## RHTO_06352, D-lactate dehydrogenase, Rhodotorula toruloides [M7XVT2]

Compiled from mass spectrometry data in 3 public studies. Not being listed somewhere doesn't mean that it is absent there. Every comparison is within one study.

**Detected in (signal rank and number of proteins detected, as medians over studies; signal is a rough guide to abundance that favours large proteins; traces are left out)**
- cultured cells; #1100 of 3000 (2 studies, 610 to 1700)

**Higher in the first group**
- Rhodotorula toruloides CCT 7815 cells grown in batch bioreactors in chemically defined mineral medium; xylose vs glucose as carbon source, exponential phase: 17x (n=2)

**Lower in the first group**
- Rhodotorula toruloides cells grown on xylose in batch bioreactors; 120 h stationary phase vs 48 h exponential phase: 2x (n=3)
- Rhodotorula toruloides cells grown on xylose in batch bioreactors; 168 h late stationary phase vs 48 h exponential phase: 2.1x (n=3)